**Rattus norvegicus Znf148 Zinc finger protein 148**

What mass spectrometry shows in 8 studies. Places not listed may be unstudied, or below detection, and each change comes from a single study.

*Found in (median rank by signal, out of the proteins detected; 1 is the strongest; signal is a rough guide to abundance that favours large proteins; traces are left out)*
INS-1E cells [no. 2100 of 6300 (2 studies, 1700 to 2500)]
INS-1 832/13 cells [no. 1700 of 3200 (1 study)]
PC12 cells [no. 2400 of 3900 (1 study)]
INS-1 cells [no. 2900 of 5000 (1 study)]
neurointermediate lobe of pituitary [no. 4200 of 7000 (1 study)]

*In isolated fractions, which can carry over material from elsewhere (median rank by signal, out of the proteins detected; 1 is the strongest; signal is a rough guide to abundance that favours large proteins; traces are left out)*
INS-1E cells, membranes [no. 1200 of 9300 (1 study)]
INS-1E cells, nucleus [no. 1600 of 9300 (1 study)]

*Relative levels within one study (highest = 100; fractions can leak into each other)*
fractions of INS-1E cells: membranes 100, nucleus 91, whole 40, cytoplasm 11

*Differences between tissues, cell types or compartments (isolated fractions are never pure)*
Rattus norvegicus INS-1E cells | cytoplasm vs total lysate | 4.5-fold lower (n=3)
Rattus norvegicus INS-1E cells | membrane fraction vs total lysate | 2.1-fold higher (n=3)
Rattus norvegicus INS-1E cells | nucleus vs total lysate | 2.2-fold higher (n=3)

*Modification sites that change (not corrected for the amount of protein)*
S304 phosphorylation (Q62806): differentiated rat L6 myotubes | hyperosmotic stress vs untreated | 1.9-fold higher (n=3)
S306 phosphorylation (Q62806): differentiated rat L6 myotubes | aripiprazole vs untreated | 2.1-fold higher (n=4)
S306 phosphorylation (Q62806): differentiated rat L6 myotubes | hyperosmotic stress vs untreated | 1.9-fold higher (n=3)
S665 phosphorylation (Q62806): rat cardiac cells in an in vitro model of myocardial hypertrophy and fibrosis | myocardial hypertrophy and fibrosis model vs control | 1.5-fold lower (n=3)